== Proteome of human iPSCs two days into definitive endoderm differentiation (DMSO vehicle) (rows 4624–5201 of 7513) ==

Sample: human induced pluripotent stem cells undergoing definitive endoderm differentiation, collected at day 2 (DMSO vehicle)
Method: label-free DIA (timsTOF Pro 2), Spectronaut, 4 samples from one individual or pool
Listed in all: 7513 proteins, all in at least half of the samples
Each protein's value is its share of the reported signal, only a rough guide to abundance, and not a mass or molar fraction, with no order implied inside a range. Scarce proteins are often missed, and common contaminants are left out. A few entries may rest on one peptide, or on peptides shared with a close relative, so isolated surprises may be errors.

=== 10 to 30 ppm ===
AP2-associated protein kinase 1 (AAK1); Mitochondrial potassium channel ATP-binding subunit (ABCB8); ATP-binding cassette sub-family C member 4 (ABCC4); ATP-binding cassette sub-family C member 5 (ABCC5); ATP-binding cassette sub-family D member 1 (ABCD1); BRCA1-A complex subunit Abraxas 1 (ABRAXAS1); Acyl-CoA-binding domain-containing protein 6 (ACBD6); Adrenocortical dysplasia protein homolog (ACD); Acetyl-coenzyme A synthetase, cytoplasmic (ACSS2); Actin-related protein 10 (ACTR10); Actin-related protein 5 (ACTR5); Actin-related protein 8 (ACTR8); tRNA-specific adenosine deaminase 2 (ADAT2); Apoptosis-enhancing nuclease (AEN); Adenosylhomocysteinase 3 (AHCYL2); AFG2-interacting ribosome maturation factor (AIRIM); RAC-alpha serine/threonine-protein kinase (AKT1); Proline-rich AKT1 substrate 1 (AKT1S1); RAC-beta serine/threonine-protein kinase (AKT2); Succinate-semialdehyde dehydrogenase, mitochondrial (ALDH5A1); Angiomotin-like protein 2 (AMOTL2); Aminomethyltransferase, mitochondrial (AMT); Archaemetzincin-2 (AMZ2).
Protein angel homolog 2 (ANGEL2); Angiopoietin-related protein 2 (ANGPTL2); Ankyrin repeat and LEM domain-containing protein 2 (ANKLE2); Ankyrin repeat domain-containing protein 10 (ANKRD10); Ankyrin repeat domain-containing protein 46 (ANKRD46); AP-4 complex subunit epsilon-1 (AP4E1); AP-5 complex subunit mu-1 (AP5M1); Amyloid beta A4 precursor protein-binding family B member 1-interacting protein (APBB1IP); Brefeldin A-inhibited guanine nucleotide-exchange protein 2 (ARFGEF2); Rho GTPase-activating protein 12 (ARHGAP12); Rho GTPase-activating protein 32 (ARHGAP32); ADP-ribosylation factor-like protein 15 (ARL15); Beta-arrestin-2 (ARRB2); Ankyrin repeat and SOCS box protein 3 (ASB3); Activating signal cointegrator 1 complex subunit 1 (ASCC1); ASNSD1 upstream open reading frame protein (ASDURF); ATPase family AAA domain-containing protein 2B (ATAD2B); Alpha-tubulin N-acetyltransferase 1 (ATAT1); Autophagy-related protein 101 (ATG101); Atlastin-3 (ATL3); Polyamine-transporting ATPase 13A3 (ATP13A3); Sarcoplasmic/endoplasmic reticulum calcium ATPase 3 (ATP2A3); ATP synthase peripheral stalk subunit F6, mitochondrial (ATP5PF).
Galactosylgalactosylxylosylprotein 3-beta-glucuronosyltransferase 3 (B3GAT3); BAR/IMD domain-containing adapter protein 2 (BAIAP2); Barrier-to-autointegration factor (BANF1); Bromodomain adjacent to zinc finger domain protein 2A (BAZ2A); Breast cancer anti-estrogen resistance protein 3 (BCAR3); Pre-mRNA-splicing factor SPF27 (BCAS2); B-cell CLL/lymphoma 9 protein (BCL9); D-beta-hydroxybutyrate dehydrogenase, mitochondrial (BDH1); BRD4-interacting chromatin-remodeling complex-associated protein (BICRA); Baculoviral IAP repeat-containing protein 3 (BIRC3); BolA-like protein 2 (BOLA2); Serine/threonine-protein kinase B-raf (BRAF); Bromodomain and PHD finger-containing protein 3 (BRPF3); F-box/WD repeat-containing protein 1A (BTRC); Protein Njmu-R1 (C17orf75); UPF0690 protein C1orf52 (C1orf52); C2 domain-containing protein 5 (C2CD5); Calcium/calmodulin-dependent protein kinase type II subunit delta (CAMK2D); Calmodulin-lysine N-methyltransferase (CAMKMT); Guided entry of tail-anchored proteins factor CAMLG (CAMLG); Capping protein, Arp2/3 and myosin-I linker protein 2 (CARMIL2); Caveolin-1 (CAV1); Coiled-coil domain-containing protein 12 (CCDC12).
Coiled-coil domain-containing protein 174 (CCDC174); Coiled-coil domain-containing protein 9 (CCDC9); Cyclin-Y (CCNY); CD276 antigen (CD276); CD320 antigen (CD320); CD59 glycoprotein (CD59); Hsp90 co-chaperone Cdc37-like 1 (CDC37L1); CDC42 small effector protein 2 (CDC42SE2); Cell division control protein 45 homolog (CDC45); Cell division control protein 6 homolog (CDC6); Cyclin-dependent kinase 10 (CDK10); Cyclin-dependent kinase 12 (CDK12); Cyclin-dependent kinase 13 (CDK13); Cyclin-dependent kinase 5 (CDK5); Cyclin-dependent kinase 6 (CDK6); Centrosomal protein 43 (CEP43); Centrosomal protein of 78 kDa (CEP78); Small ribosomal subunit protein mS37 (CHCHD1); Coiled-coil-helix-coiled-coil-helix domain-containing protein 10, mitochondrial (CHCHD10); Chromodomain-helicase-DNA-binding protein 6 (CHD6); Carbohydrate sulfotransferase 14 (CHST14); Chondroitin sulfate synthase 1 (CHSY1); Cip1-interacting zinc finger protein (CIZ1).
Creatine kinase M-type (CKM); Dual specificity protein kinase CLK3 (CLK3); Protein CLN8 (CLN8); COX assembly mitochondrial protein 2 homolog (CMC2); Connector enhancer of kinase suppressor of ras 1 (CNKSR1); CCR4-NOT transcription complex subunit 10 (CNOT10); CCR4-NOT transcription complex subunit 4 (CNOT4); CCR4-NOT transcription complex subunit 6 (CNOT6); Ciliary neurotrophic factor receptor subunit alpha (CNTFR); Conserved oligomeric Golgi complex subunit 8 (COG8); Collectin-12 (COLEC12); Atypical kinase COQ8A, mitochondrial (COQ8A); Atypical kinase COQ8B, mitochondrial (COQ8B); Copine-2 (CPNE2); Carboxypeptidase Z (CPZ); CREB-regulated transcription coactivator 2 (CRTC2); Cryptochrome-2 (CRY2); Quinone oxidoreductase-like protein 1 (CRYZL1); Cullin-7 (CUL7); Spliceosome-associated protein CWC15 homolog (CWC15); NADH-cytochrome b5 reductase 1 (CYB5R1); Dystroglycan 1 (DAG1); Death-associated protein kinase 1 (DAPK1).
Discoidin, CUB and LCCL domain-containing protein 2 (DCBLD2); DET1- and DDB1-associated protein 1 (DDA1); Peroxisomal 2,4-dienoyl-CoA reductase [(3E)-enoyl-CoA-producing] (DECR2); DEP domain-containing protein 1B (DEPDC1B); Diacylglycerol kinase epsilon (DGKE); Dehydrogenase/reductase SDR family member 1 (DHRS1); Probable ATP-dependent RNA helicase DHX35 (DHX35); Probable ATP-dependent RNA helicase DHX40 (DHX40); Diablo IAP-binding mitochondrial protein (DIABLO); Disco-interacting protein 2 homolog B (DIP2B); Disks large-associated protein 4 (DLGAP4); DnaJ homolog subfamily B member 2 (DNAJB2); DnaJ homolog subfamily C member 1 (DNAJC1); Deoxynucleotidyltransferase terminal-interacting protein 1 (DNTTIP1); Dedicator of cytokinesis protein 1 (DOCK1); Diphthine methyltransferase (DPH7); Ribonuclease 3 (DROSHA); Dual specificity tyrosine-phosphorylation-regulated kinase 1A (DYRK1A); ELL-associated factor 1 (EAF1); Protein ecdysoneless homolog (ECD); Evolutionarily conserved signaling intermediate in Toll pathway, mitochondrial (ECSIT); EEF1A lysine methyltransferase 4 (EEF1AKMT4); Eukaryotic translation initiation factor 4E transporter (EIF4ENIF1).
Engulfment and cell motility protein 2 (ELMO2); Engulfment and cell motility protein 3 (ELMO3); Elongin-A (ELOA); Endosome-associated-trafficking regulator 1 (ENTR1); Band 4.1-like protein 5 (EPB41L5); 3'-5' exoribonuclease 1 (ERI1); ERI1 exoribonuclease 3 (ERI3); Endoplasmic reticulum metallopeptidase 1 (ERMP1); ERBB receptor feedback inhibitor 1 (ERRFI1); Splicing factor ESS-2 homolog (ESS2); Electron transfer flavoprotein-ubiquinone oxidoreductase, mitochondrial (ETFDH); Protein C-ets-1 (ETS1); 40-kDa huntingtin-associated protein (F8A1); Protein FAM117B (FAM117B); Protein FAM83H (FAM83H); F-box/LRR-repeat protein 12 (FBXL12); F-box/LRR-repeat protein 19 (FBXL19); F-box only protein 11 (FBXO11); F-box only protein 28 (FBXO28); F-box only protein 30 (FBXO30); Ferrochelatase, mitochondrial (FECH); FYVE, RhoGEF and PH domain-containing protein 4 (FGD4); FYVE, RhoGEF and PH domain-containing protein 6 (FGD6).
Fibroblast growth factor 4 (FGF4); Fibroblast growth factor-binding protein 1 (FGFBP1); FHF complex subunit HOOK-interacting protein 1B (FHIP1B); FK506-binding protein 15 (FKBP15); Folliculin (FLCN); Ketosamine-3-kinase (FN3KRP); Fibronectin type III domain-containing protein 3B (FNDC3B); FAD-dependent oxidoreductase domain-containing protein 1 (FOXRED1); Folylpolyglutamate synthase, mitochondrial (FPGS); Extracellular matrix organizing protein FRAS1 (FRAS1); FERM domain-containing protein 8 (FRMD8); Protein furry homolog-like (FRYL); Fibronectin type III and SPRY domain-containing protein 1 (FSD1); Gamma-aminobutyric acid receptor-associated protein (GABARAP); Gamma-aminobutyric acid receptor-associated protein-like 2 (GABARAPL2); Galanin peptides (GAL); Polypeptide N-acetylgalactosaminyltransferase 12 (GALNT12); 1,4-alpha-glucan-branching enzyme (GBE1); Ganglioside-induced differentiation-associated protein 1 (GDAP1); Growth/differentiation factor 3 (GDF3); Gem-associated protein 6 (GEMIN6); Guided entry of tail-anchored proteins factor 1 (GET1); Glucose-fructose oxidoreductase domain-containing protein 2 (GFOD2).
Geranylgeranyl pyrophosphate synthase (GGPS1); Glutaredoxin-related protein 5, mitochondrial (GLRX5); Glycosyltransferase 8 domain-containing protein 1 (GLT8D1); Ganglioside GM2 activator (GM2A); Glucocorticoid modulatory element-binding protein 2 (GMEB2); Dihydroxyacetone phosphate acyltransferase (GNPAT); Golgin subfamily B member 1 (GOLGB1); Protein GOLM2 (GOLM2); Vesicle transport protein GOT1B (GOLT1B); GON-4-like protein (GON4L); Golgi-associated PDZ and coiled-coil motif-containing protein (GOPC); Glycerophosphocholine phosphodiesterase GPCPD1 (GPCPD1); G protein pathway suppressor 2 (GPS2); Beta-adrenergic receptor kinase 1 (GRK2); GrpE protein homolog 2, mitochondrial (GRPEL2); Glutathione S-transferase kappa 1 (GSTK1); Glutathione S-transferase Mu 2 (GSTM2); Glutathione S-transferase theta-1 (GSTT1); GTP-binding protein 2 (GTPBP2); Glycogen [starch] synthase, muscle (GYS1); GDNF-inducible zinc finger protein 1 (GZF1); HAUS augmin-like complex subunit 1 (HAUS1); E3 ubiquitin-protein ligase HECTD3 (HECTD3).
Probable helicase with zinc finger domain (HELZ); Hypermethylated in cancer 2 protein (HIC2); Adenosine 5'-monophosphoramidase HINT2 (HINT2); Protein HIRA (HIRA); Biotin--protein ligase (HLCS); Porphobilinogen deaminase (HMBS); Abasic site processing protein HMCES (HMCES); Non-histone chromosomal protein HMG-14 (HMGN1); HCLS1-binding protein 3 (HS1BP3); Heat shock protein beta-8 (HSPB8); Voltage-gated hydrogen channel 1 (HVCN1); Huntingtin-interacting protein K (HYPK); Intraflagellar transport protein 25 homolog (IFT25); Inositol polyphosphate-5-phosphatase A (INPP5A); Integrator complex subunit 6 (INTS6); Integrator complex subunit 8 (INTS8); Iron-responsive element-binding protein 2 (IREB2); Protein Jumonji (JARID2); Junctophilin-1 (JPH1); Transcription factor JunD (JUND); KAT8 regulatory NSL complex subunit 1 (KANSL1); KAT8 regulatory NSL complex subunit 2 (KANSL2); Histone acetyltransferase KAT7 (KAT7).
BTB/POZ domain-containing protein KCTD12 (KCTD12); BTB/POZ domain-containing protein KCTD14 (KCTD14); Lysine-specific histone demethylase 2 (KDM1B); Lysine-specific demethylase 2B (KDM2B); Kinesin light chain 2 (KLC2); Protein KRI1 homolog (KRI1); Serine beta-lactamase-like protein LACTB, mitochondrial (LACTB); Xylosyl- and glucuronyltransferase LARGE2 (LARGE2); tRNA wybutosine-synthesizing protein 4 (LCMT2); LIM domain-binding protein 1 (LDB1); Galectin-related protein (LGALSL); LIM and senescent cell antigen-like-containing domain protein 1 (LIMS1); Protein lin-7 homolog C (LIN7C); Lon protease homolog 2, peroxisomal (LONP2); Lysophosphatidic acid receptor 2 (LPAR2); Leucine-rich repeat and calponin homology domain-containing protein 2 (LRCH2); Leucine-rich repeat protein 1 (LRR1); Latent-transforming growth factor beta-binding protein 2 (LTBP2); Protein LZIC (LZIC); Membrane-associated guanylate kinase, WW and PDZ domain-containing protein 1 (MAGI1); Mucosa-associated lymphoid tissue lymphoma translocation protein 1 (MALT1); Endoplasmic reticulum mannosyl-oligosaccharide 1,2-alpha-mannosidase (MAN1B1); MAP7 domain-containing protein 3 (MAP7D3).
MAP kinase-activated protein kinase 5 (MAPKAPK5); Microtubule-associated protein RP/EB family member 2 (MAPRE2); Meiosis regulator and mRNA stability factor 1 (MARF1); Serine/threonine-protein kinase MARK2 (MARK2); MAU2 chromatid cohesion factor homolog (MAU2); Protein max (MAX); Nucleotidyltransferase MB21D2 (MB21D2); MBT domain-containing protein 1 (MBTD1); Mediator of RNA polymerase II transcription subunit 13 (MED13); Mediator of RNA polymerase II transcription subunit 23 (MED23); Mediator of RNA polymerase II transcription subunit 25 (MED25); Mediator of RNA polymerase II transcription subunit 8 (MED8); 7SK snRNA methylphosphate capping enzyme (MEPCE); N(6)-adenosine-methyltransferase non-catalytic subunit METTL14 (METTL14); Ribosome assembly protein METTL17, mitochondrial (METTL17); Protein N-lysine methyltransferase METTL21A (METTL21A); Melanoma inhibitory activity protein 2 (MIA2); MICOS complex subunit MIC10 (MICOS10); Ubiquitin carboxyl-terminal hydrolase MINDY-2 (MINDY2); Myeloid leukemia factor 2 (MLF2); Cobalamin trafficking protein CblD (MMADHC); ER membrane protein complex subunit 5 (MMGT1); Matrix metalloproteinase-15 (MMP15).
Molybdenum cofactor biosynthesis protein 1 (MOCS1); Vacuolar fusion protein MON1 homolog B (MON1B); Mitochondrial pyruvate carrier 2 (MPC2); M-phase phosphoprotein 8 (MPHOSPH8); Myosin phosphatase Rho-interacting protein (MPRIP); MRG/MORF4L-binding protein (MRGBP); rRNA methyltransferase 1, mitochondrial (MRM1); Large ribosomal subunit protein bL21m (MRPL21); Large ribosomal subunit protein bL35m (MRPL35); Large ribosomal subunit protein mL50 (MRPL50); Small ribosomal subunit protein uS12m (MRPS12); Large ribosomal subunit protein mL65 (MRPS30); Male-specific lethal 1 homolog (MSL1); Mitochondrial amidoxime-reducing component 1 (MTARC1); Microtubule cross-linking factor 1 (MTCL1); Myotubularin (MTM1); Myotubularin-related protein 12 (MTMR12); Phosphatidylinositol-3,5-bisphosphate 3-phosphatase MTMR6 (MTMR6); Adenine DNA glycosylase (MUTYH); Unconventional myosin-Vc (MYO5C); Myogenesis-regulating glycosidase (MYORG); Mitotic-spindle organizing protein 2B (MZT2B); SOSS complex subunit B1 (NABP2).
NAD kinase 2, mitochondrial (NADK2); Glutamine-dependent NAD(+) synthetase (NADSYN1); Alpha-N-acetylglucosaminidase (NAGLU); Protein NCBP2AS2 (NCBP2AS2); Neutral cholesterol ester hydrolase 1 (NCEH1); NADPH-dependent diflavin oxidoreductase 1 (NDOR1); NADH dehydrogenase [ubiquinone] 1 alpha subcomplex subunit 7 (NDUFA7); Arginine-hydroxylase NDUFAF5, mitochondrial (NDUFAF5); NADH dehydrogenase [ubiquinone] 1 beta subcomplex subunit 11, mitochondrial (NDUFB11); NADH dehydrogenase [ubiquinone] 1 subunit C2 (NDUFC2); Nuclear factor of activated T-cells 5 (NFAT5); NHL repeat-containing protein 2 (NHLRC2); NHS-like protein 1 (NHSL1); Protein NipSnap homolog 2 (NIPSNAP2); Protein NipSnap homolog 3A (NIPSNAP3A); NF-kappa-B inhibitor-interacting Ras-like protein 2 (NKIRAS2); Nucleoside diphosphate kinase 6 (NME6); Nuclear receptor-binding protein (NRBP1); Non-structural maintenance of chromosomes element 3 homolog (NSMCE3); 5-cytosine rRNA methyltransferase NSUN4 (NSUN4); 7-methylguanosine phosphate-specific 5'-nucleotidase (NT5C3B); Nuclear ubiquitous casein and cyclin-dependent kinase substrate 1 (NUCKS1); NAD-capped RNA hydrolase NUDT12 (NUDT12).
U8 snoRNA-decapping enzyme (NUDT16); FMR1-interacting protein NUFIP1 (NUFIP1); Nuclear pore glycoprotein p62 (NUP62); Inositol polyphosphate 5-phosphatase OCRL (OCRL); ORM1-like protein 2 (ORMDL2); Oxysterol-binding protein-related protein 10 (OSBPL10); Oxysterol-binding protein-related protein 3 (OSBPL3); OTU domain-containing protein 7B (OTUD7B); Prolyl 3-hydroxylase 3 (P3H3); Endoplasmic reticulum protein SC65 (P3H4); Proton-activated chloride channel (PACC1); Pantothenate kinase 1 (PANK1); Poly(A) polymerase gamma (PAPOLG); Alpha-parvin (PARVA); PAS domain-containing serine/threonine-protein kinase (PASK); Lymphokine-activated killer T-cell-originated protein kinase (PBK); Pre-B-cell leukemia transcription factor 1 (PBX1); Protocadherin-11 Y-linked (PCDH11Y); Protocadherin beta-2 (PCDHB2); Programmed cell death protein 7 (PDCD7); cGMP-inhibited 3',5'-cyclic phosphodiesterase 3B (PDE3B); Myomegalin (PDE4DIP); PDZ and LIM domain protein 2 (PDLIM2).
p53 and DNA damage-regulated protein 1 (PDRG1); Peroxisomal membrane protein PEX14 (PEX14); Peroxisomal biogenesis factor 3 (PEX3); Prefoldin subunit 4 (PFDN4); Prefoldin subunit 5 (PFDN5); Phosphatase and actin regulator 4 (PHACTR4); Phosphatidylinositol 4-kinase type 2-beta (PI4K2B); E3 SUMO-protein ligase PIAS2 (PIAS2); E3 SUMO-protein ligase PIAS4 (PIAS4); GPI-anchor transamidase component PIGT (PIGT); Protein PIMREG (PIMREG); Type 1 phosphatidylinositol 4,5-bisphosphate 4-phosphatase (PIP4P1); Phosphatidylserine decarboxylase proenzyme, mitochondrial (PISD); Polycystin-2 (PKD2); Membrane-associated tyrosine- and threonine-specific cdc2-inhibitory kinase (PKMYT1); Pleckstrin homology domain-containing family J member 1 (PLEKHJ1); Pleckstrin homology domain-containing family O member 2 (PLEKHO2); Polyamine-modulated factor 1 (PMF1); Phosphomannomutase 1 (PMM1); Patatin-like phospholipase domain-containing protein 4 (PNPLA4); Patatin-like phospholipase domain-containing protein 7 (PNPLA7); Pyridoxine-5'-phosphate oxidase (PNPO); Centrosomal protein POC5 (POC5).
Pogo transposable element with KRAB domain (POGK); DNA-directed RNA polymerase I subunit RPA12 (POLR1H); DNA-directed RNA polymerase II subunit GRINL1A (POLR2M); DNA-directed RNA polymerase III subunit RPC3 (POLR3C); Protoporphyrinogen oxidase (PPOX); Protein phosphatase 1 regulatory subunit 14B (PPP1R14B); Serine/threonine-protein phosphatase 2A 55 kDa regulatory subunit B delta isoform (PPP2R2D); Serine/threonine-protein phosphatase 6 regulatory subunit 2 (PPP6R2); PRA1 family protein 2 (PRAF2); PRELI domain-containing protein 1, mitochondrial (PRELID1); Phosphatidylinositol 3,4,5-trisphosphate-dependent Rac exchanger 1 protein (PREX1); 5'-AMP-activated protein kinase catalytic subunit alpha-1 (PRKAA1); cAMP-dependent protein kinase catalytic subunit beta (PRKACB); cAMP-dependent protein kinase type II-alpha regulatory subunit (PRKAR2A); Protein kinase C theta type (PRKCQ); Serine/threonine-protein kinase D2 (PRKD2); PRKR-interacting protein 1 (PRKRIP1); Proline and serine-rich protein 3 (PROSER3); Proline-rich protein 11 (PRR11); Homologous-pairing protein 2 homolog (PSMC3IP); Prostaglandin reductase 3 (PTGR3); Tyrosine-protein phosphatase non-receptor type 14 (PTPN14); Receptor-type tyrosine-protein phosphatase gamma (PTPRG).
Pseudouridine-5'-phosphatase (PUDP); Poliovirus receptor (PVR); Apoptosis-associated speck-like protein containing a CARD (PYCARD); Glutaminyl-peptide cyclotransferase-like protein (QPCTL); Rab11 family-interacting protein 1 (RAB11FIP1); Rab11 family-interacting protein 4 (RAB11FIP4); Ras-related protein Rab-15 (RAB15); Ras-related protein Rab-7L1 (RAB29); Ras-related protein Rab-2B (RAB2B); Ras-related protein Rab-35 (RAB35); Ras-related protein Rab-39A (RAB39A); Rab5 GDP/GTP exchange factor (RABGEF1); DNA repair protein RAD51 homolog 1 (RAD51); Rap1 GTPase-activating protein 2 (RAP1GAP2); Ras-associated and pleckstrin homology domains-containing protein 1 (RAPH1); Ras GTPase-activating protein 3 (RASA3); Retinoblastoma-associated protein (RB1); E3 ubiquitin-protein ligase RBBP6 (RBBP6); Probable RNA-binding protein 19 (RBM19); RING finger and CHY zinc finger domain-containing protein 1 (RCHY1); Receptor expression-enhancing protein 4 (REEP4); Transcription factor p65 (RELA); RalBP1-associated Eps domain-containing protein 1 (REPS1).
E3 ubiquitin-protein ligase RFWD3 (RFWD3); Rho-related GTP-binding protein RhoB (RHOB); Receptor-interacting serine/threonine-protein kinase 2 (RIPK2); E3 ubiquitin-protein transferase RMND5A (RMND5A); Ribonuclease H2 subunit B (RNASEH2B); E3 ubiquitin-protein ligase RNF13 (RNF13); E3 ubiquitin-protein ligase RNF167 (RNF167); E3 ubiquitin-protein ligase RNF181 (RNF181); E3 ubiquitin-protein ligase RNF34 (RNF34); E3 ubiquitin-protein ligase RNF5 (RNF5); Rho-associated protein kinase 1 (ROCK1); Replication protein A 14 kDa subunit (RPA3); Pseudouridylate synthase RPUSD4, mitochondrial (RPUSD4); RWD domain-containing protein 1 (RWDD1); Retinoic acid receptor RXR-beta (RXRB); Protein S100-A13 (S100A13); SAC3 domain-containing protein 1 (SAC3D1); Sal-like protein 1 (SALL1); Splicing factor, arginine/serine-rich 19 (SCAF1); Protein SCAI (SCAI); Secretory carrier-associated membrane protein 1 (SCAMP1); Secretory carrier-associated membrane protein 2 (SCAMP2); Protein-associating with the carboxyl-terminal domain of ezrin (SCYL3).
SEC14-like protein 1 (SEC14L1); Thioredoxin reductase-like selenoprotein T (SELENOT); Semaphorin-4D (SEMA4D); Semaphorin-7A (SEMA7A); Septin-6 (SEPTIN6); Septin-8 (SEPTIN8); Histone-lysine N-methyltransferase SETD1A (SETD1A); Histone-lysine N-methyltransferase SETD7 (SETD7); Vesicle transport protein SFT2C (SFT2D3); Sideroflexin-4 (SFXN4); SAGA-associated factor 29 (SGF29); Spindle and kinetochore-associated protein 2 (SKA2); SLAIN motif-containing protein 2 (SLAIN2); Mitochondrial ornithine transporter 1 (SLC25A15); Solute carrier family 26 member 6 (SLC26A6); Long-chain fatty acid transport protein 3 (SLC27A3); Proton-coupled zinc antiporter SLC30A9, mitochondrial (SLC30A9); UDP-galactose translocator (SLC35A2); Metal cation symporter ZIP8 (SLC39A8); Sodium bicarbonate cotransporter 3 (SLC4A7); Sodium/myo-inositol cotransporter (SLC5A3); Structure-specific endonuclease subunit SLX4 (SLX4); Stromal membrane-associated protein 2 (SMAP2).
SWI/SNF-related matrix-associated actin-dependent regulator of chromatin subfamily A-like protein 1 (SMARCAL1); Nonsense-mediated mRNA decay factor SMG5 (SMG5); Histone-lysine N-methyltransferase SMYD3 (SMYD3); Zinc finger protein SNAI1 (SNAI1); Sorting nexin-16 (SNX16); Vinexin (SORBS3); Son of sevenless homolog 1 (SOS1); Transcription factor Sp9 (SP9); Spastin (SPAST); SPATS2-like protein (SPATS2L); Protein Spindly (SPDL1); Msx2-interacting protein (SPEN); Helicase SRCAP (SRCAP); Signal transducer and activator of transcription 5B (STAT5B); Stromal interaction molecule 2 (STIM2); Serine/threonine-protein kinase 33 (STK33); Serine/threonine-protein kinase 35 (STK35); Syntaxin-16 (STX16); Syntaxin-binding protein 1 (STXBP1); SUN domain-containing protein 1 (SUN1); Surfeit locus protein 6 (SURF6); Supervillin (SVIL); E3 ubiquitin-protein ligase synoviolin (SYVN1).
Transcription initiation factor TFIID subunit 6 (TAF6); Transcription initiation factor TFIID subunit 8 (TAF8); T-box transcription factor TBX6 (TBX6); Transcription factor 4 (TCF4); G/T mismatch-specific thymine DNA glycosylase (TDG); Tyrosyl-DNA phosphodiesterase 2 (TDP2); Tudor domain-containing protein 3 (TDRD3); Transcription elongation factor, mitochondrial (TEFM); Terminal nucleotidyltransferase 4B (TENT4B); Testis-expressed protein 264 (TEX264); Transcription factor Dp-1 (TFDP1); THO complex subunit 5 (THOC5); Mitochondrial import inner membrane translocase subunit Tim10 (TIMM10); Mitochondrial import inner membrane translocase subunit Tim8 B (TIMM8B); Complex I assembly factor TIMMDC1, mitochondrial (TIMMDC1); Delta(14)-sterol reductase TM7SF2 (TM7SF2); Transmembrane protein 160 (TMEM160); Transmembrane protein 263 (TMEM263); Transmembrane protein 87A (TMEM87A); Proton-transporting V-type ATPase complex assembly regulator TMEM9 (TMEM9); Trimethyllysine dioxygenase, mitochondrial (TMLHE); Thiol S-methyltransferase TMT1B (TMT1B); Trinucleotide repeat-containing gene 6B protein (TNRC6B).
TOM1-like protein 1 (TOM1L1); DNA topoisomerase 3-beta-1 (TOP3B); Torsin-1B (TOR1B); Tumor protein p53-inducible protein 11 (TP53I11); Trophoblast glycoprotein (TPBG); Translocating chain-associated membrane protein 1 (TRAM1); Trafficking protein particle complex subunit 11 (TRAPPC11); Tripartite motif-containing protein 2 (TRIM2); E3 ubiquitin-protein ligase TRIM36 (TRIM36); Triple functional domain protein (TRIO); tRNA (uracil-5-)-methyltransferase homolog A (TRMT2A); Pseudouridylate synthase TRUB2, mitochondrial (TRUB2); tRNA-splicing endonuclease subunit Sen54 (TSEN54); Tetraspanin-9 (TSPAN9); U5 small nuclear ribonucleoprotein TSSC4 (TSSC4); Transcription termination factor 1 (TTF1); Transcription termination factor 2 (TTF2); Protein tweety homolog 3 (TTYH3); Gamma-tubulin complex component 4 (TUBGCP4); Tumor suppressor candidate 2 (TUSC2); Thioredoxin domain-containing protein 16 (TXNDC16); Ubiquitin-conjugating enzyme E2 G1 (UBE2G1); Upstream-binding protein 1 (UBP1).
Ubiquilin-4 (UBQLN4); E3 ubiquitin-protein ligase UBR2 (UBR2); Ubiquitin domain-containing protein 1 (UBTD1); UDP-glucuronosyltransferase 3A2 (UGT3A2); E3 ubiquitin-protein ligase UHRF2 (UHRF2); Unconventional prefoldin RPB5 interactor 1 (URI1); Upstream stimulatory factor 2 (USF2); Ubiquitin carboxyl-terminal hydrolase 1 (USP1); Ubiquitin carboxyl-terminal hydrolase 13 (USP13); Uronyl 2-sulfotransferase (UST); rRNA-processing protein UTP23 homolog (UTP23); Guanine nucleotide exchange factor VAV3 (VAV3); Villin-1 (VIL1); Spermatogenesis-defective protein 39 homolog (VIPAS39); Vacuolar protein sorting-associated protein 18 homolog (VPS18); Vacuolar protein sorting-associated protein 72 homolog (VPS72); Vesicle transport through interaction with t-SNAREs homolog 1B (VTI1B); Putative WAS protein family homolog 3 (WASH3P/WASH2P); WD repeat domain phosphoinositide-interacting protein 4 (WDR45); WD repeat domain phosphoinositide-interacting protein 3 (WDR45B); GATOR2 complex protein WDR59 (WDR59); WD repeat domain-containing protein 83 (WDR83); WD repeat domain phosphoinositide-interacting protein 2 (WIPI2).
Serine/threonine-protein kinase WNK3 (WNK3); Pre-mRNA-splicing regulator WTAP (WTAP); E3 ubiquitin-protein ligase XIAP (XIAP); DNA repair protein XRCC3 (XRCC3); Protein YIF1B (YIF1B); Protein YIPF6 (YIPF6); 3'-5' RNA helicase YTHDC2 (YTHDC2); Zinc finger and BTB domain-containing protein 1 (ZBTB1); Zinc finger and BTB domain-containing protein 3 (ZBTB3); Zinc finger and BTB domain-containing protein 43 (ZBTB43); Zinc finger and BTB domain-containing protein 9 (ZBTB9); Zinc finger CCCH domain-containing protein 8 (ZC3H8); Zinc finger CCCH-type antiviral protein 1-like (ZC3HAV1L); Zinc finger CCHC domain-containing protein 7 (ZCCHC7); AN1-type zinc finger protein 5 (ZFAND5); Abscission/NoCut checkpoint regulator (ZFYVE19); Zinc finger MYM-type protein 4 (ZMYM4); Zinc finger protein 106 (ZNF106); Zinc finger protein 263 (ZNF263); Zinc finger protein 346 (ZNF346); Zinc finger protein 483 (ZNF483); Zinc finger protein 581 (ZNF581); Zinc finger protein 592 (ZNF592).
E3 ubiquitin-protein ligase ZNF598 (ZNF598); Zinc finger protein 608 (ZNF608); Zinc finger protein 687 (ZNF687).